**FRS2-APEX2 proximity labelling versus a no-peroxidase control in serum-starved human UW228 medulloblastoma cells**

FRS2 is a membrane-anchored scaffold that docks on activated fibroblast growth factor receptors and relays signals to the MAPK/ERK and PI3K/AKT pathways. Here the peroxidase APEX2 was fused to the C-terminus of FRS2 in UW228 medulloblastoma cells; when biotin-phenol and hydrogen peroxide are added, APEX2 briefly tags proteins within roughly 20 nanometres with biotin, and these are captured on streptavidin beads. Cells were starved overnight in serum-free medium, given DMSO vehicle and not stimulated with bFGF. The comparison is against cells expressing an FRS2-mNeonGreen fusion without peroxidase activity that were processed identically.

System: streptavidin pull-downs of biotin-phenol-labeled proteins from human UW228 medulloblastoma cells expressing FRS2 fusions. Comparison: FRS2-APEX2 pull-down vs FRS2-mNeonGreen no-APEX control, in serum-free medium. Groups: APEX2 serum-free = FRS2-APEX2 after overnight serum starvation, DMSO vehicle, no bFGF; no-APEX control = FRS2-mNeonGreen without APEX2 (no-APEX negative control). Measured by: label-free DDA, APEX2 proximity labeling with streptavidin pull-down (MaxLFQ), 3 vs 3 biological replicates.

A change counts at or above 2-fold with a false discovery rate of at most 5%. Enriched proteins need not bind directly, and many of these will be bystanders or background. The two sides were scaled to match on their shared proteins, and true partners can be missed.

Of 1468 proteins compared, 146 were enriched.

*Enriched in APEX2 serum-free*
CSTB: 19x, 3/3 agree, q=0.0003; MARCKS: 18x, 3/3 agree, q=2e-05; TXN: 8.3x, 3/3 agree, q=0.0003; LASP1: 7.7x, 3/3 agree, q=0.0004; LGALS3: 7.5x, 3/3 agree, q=0.002; CTNNB1: 7.4x, 3/3 agree, q=0.0004; EIF4B: 7.2x, 3/3 agree, q=0.001; CTTN: 7.1x, 3/3 agree, q=0.0005; EZR: 7x, 3/3 agree, q=0.0004; CAST: 6.8x, 3/3 agree, q=0.0002; FRS2: 6.8x, 3/3 agree, q=0.0004; PAWR: 5.5x, 3/3 agree, q=0.0009; TPM4: 5.5x, 3/3 agree, q=0.0002; ITGA3: 5.4x, 3/3 agree, q=0.0008; ZYX: 5.4x, 3/3 agree, q=0.0005; LPP: 5.2x, 3/3 agree, q=0.0005; CRIP2: 5x, 3/3 agree, q=0.001; DBN1: 5x, 3/3 agree, q=0.0003; DCBLD2: 5x, 3/3 agree, q=0.001; ITGB1: 4.7x, 3/3 agree, q=0.0005; TPM3: 4.4x, 3/3 agree, q=0.0003; AKR1C3: 4.2x, 3/3 agree, q=0.0002; FHL1: 4.2x, 3/3 agree, q=0.0004; CD81: 4.2x, 3/3 agree, q=0.0005; CSRP1: 4.1x, 3/3 agree, q=0.002; CALD1: 4.1x, 3/3 agree, q=0.001.
ANXA11: 4.1x, 3/3 agree, q=0.003; SRI: 3.9x, 3/3 agree, q=0.0004; HPRT1: 3.9x, 3/3 agree, q=0.0005; TJP1: 3.7x, 3/3 agree, q=0.002; NUDC: 3.6x, 3/3 agree, q=0.0005; HEXIM1: 3.6x, 3/3 agree, q=0.0004; BOLA2: 3.5x, 3/3 agree, q=0.001; TKT: 3.4x, 3/3 agree, q=0.0004; CD2AP: 3.3x, 3/3 agree, q=0.0004; DPYSL3: 3.3x, 3/3 agree, q=0.0004; DLG1: 3.2x, 3/3 agree, q=0.0007; LGALS1: 3.2x, 3/3 agree, q=0.0004; CDC42EP1: 3.1x, 3/3 agree, q=0.0003; DPYSL2: 3.1x, 3/3 agree, q=0.0004; ANXA6: 3.1x, 3/3 agree, q=0.0002; CRYAB: 3x, 3/3 agree, q=0.0001; TJP2: 3x, 3/3 agree, q=0.007; CNN3: 3x, 3/3 agree, q=0.003; DSG2: 2.9x, 3/3 agree, q=0.003; NHSL3: 2.9x, 3/3 agree, q=0.0005; TPX2: 2.9x, 3/3 agree, q=0.01; PDLIM7: 2.9x, 3/3 agree, q=0.0006; CRKL: 2.8x, 3/3 agree, q=0.009; ANXA2: 2.8x, 3/3 agree, q=0.0009; BAG3: 2.8x, 3/3 agree, q=0.001; DBNL: 2.8x, 3/3 agree, q=0.0009.
NHERF2: 2.7x, 3/3 agree, q=0.004; MSN: 2.7x, 3/3 agree, q=0.0003; LIMA1: 2.6x, 3/3 agree, q=0.002; CAVIN1: 2.6x, 3/3 agree, q=0.004; PALLD: 2.6x, 3/3 agree, q=0.001; PRDX2: 2.6x, 3/3 agree, q=0.0004; PCMT1: 2.6x, 3/3 agree, q=0.002; CEP55: 2.6x, 3/3 agree, q=0.006; DUT: 2.6x, 3/3 agree, q=0.002; AKR1B10: 2.6x, 3/3 agree, q=0.0008; PRDX1: 2.6x, 3/3 agree, q=0.0004; SH3PXD2B: 2.5x, 3/3 agree, q=0.0003; VCP: 2.5x, 3/3 agree, q=0.003; NME1: 2.5x, 3/3 agree, q=0.0006; ACTN4: 2.5x, 3/3 agree, q=0.003; NME2: 2.5x, 3/3 agree, q=0.001; HSPB1: 2.5x, 3/3 agree, q=0.0005; SERBP1: 2.4x, 3/3 agree, q=0.002; CDC42: 2.4x, 3/3 agree, q=0.001; ANXA7: 2.4x, 3/3 agree, q=0.004; SEPTIN2: 2.4x, 3/3 agree, q=0.0005; PPP1R12A: 2.3x, 3/3 agree, q=0.001; GLO1: 2.3x, 3/3 agree, q=0.001; PPP1CB: 2.2x, 3/3 agree, q=0.0006; PSMD9: 2.2x, 3/3 agree, q=0.003; UFC1: 2.2x, 3/3 agree, q=0.008.
ME1: 2.2x, 3/3 agree, q=0.001; CNN2: 2.2x, 3/3 agree, q=0.005; PLIN3: 2.2x, 3/3 agree, q=0.0003; SMAP1: 2.2x, 3/3 agree, q=0.009; PPP1R18: 2.1x, 3/3 agree, q=0.002; EIF4H: 2.1x, 3/3 agree, q=0.004; RAC1: 2.1x, 3/3 agree, q=0.002; PSMD10: 2.1x, 3/3 agree, q=0.006; TFG: 2.1x, 3/3 agree, q=0.006; DAB2: 2.1x, 3/3 agree, q=0.0005; YBX1: 2.1x, 3/3 agree, q=0.003; AHCY: 2.1x, 3/3 agree, q=0.001; TXLNA: 2.1x, 3/3 agree, q=0.003; GLIPR2: 2.1x, 3/3 agree, q=0.002; ERAP1: 2x, 3/3 agree, q=0.0008; PFN2: 2x, 3/3 agree, q=0.001; ABI1: 2x, 3/3 agree, q=0.007; IST1: 2x, 3/3 agree, q=0.03; AHNAK: 2x, 3/3 agree, q=0.0005.

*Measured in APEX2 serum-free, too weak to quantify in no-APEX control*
AKR1C1: 3/3 replicates; LIG1: 3/3 replicates; PDLIM1: 3/3 replicates; TPM2: 3/3 replicates; TACC2: 3/3 replicates; JPT2: 3/3 replicates; CALM1: 3/3 replicates; CDV3: 3/3 replicates; TPM1: 3/3 replicates; EFNB1: 3/3 replicates; RALA: 3/3 replicates; GNPDA1: 3/3 replicates; GPRIN1: 3/3 replicates; PDYN: 3/3 replicates; GMDS: 3/3 replicates; PHPT1: 3/3 replicates; BASP1: 3/3 replicates; ENSA: 3/3 replicates; TTC1: 3/3 replicates; PFDN6: 3/3 replicates; PPP1CA: 3/3 replicates.
PFDN2: 3/3 replicates; SNAP29: 3/3 replicates; DAG1: 3/3 replicates; SEPTIN11: 3/3 replicates; NECTIN2: 3/3 replicates; PDCD5: 3/3 replicates; MPZL1: 3/3 replicates; SNAP23: 3/3 replicates; PFDN5: 3/3 replicates; LSM14A: 3/3 replicates; PPP1R2: 3/3 replicates; ARL3: 3/3 replicates; CSRP2: 3/3 replicates; ALDH7A1: 3/3 replicates; PEBP1: 3/3 replicates; TXNL1: 3/3 replicates; PFDN1: 3/3 replicates; STX7: 3/3 replicates; HDDC2: 3/3 replicates; MCAM: 3/3 replicates; LMCD1: 3/3 replicates.
C8orf33: 3/3 replicates; PHACTR4: 3/3 replicates; FH: 3/3 replicates; IQCJ-SCHIP1: 3/3 replicates; ARHGDIA: 3/3 replicates; SEC24B: 3/3 replicates; AKAP12: 3/3 replicates.

FRS2 itself is recovered well above background, alongside a set of proteins tied to the cortical actin cytoskeleton and cell adhesion: MARCKS, ezrin, cortactin, LASP1, zyxin, LPP, drebrin, caldesmon, several tropomyosins, and integrins alpha-3 and beta-1. Beta-catenin and the translation initiation factors EIF4B and EIF4H are also enriched. Proximity labelling reports a protein neighbourhood rather than direct binding, and because the control is a separate stable line carrying a different construct, some differences could reflect expression differences between the two lines.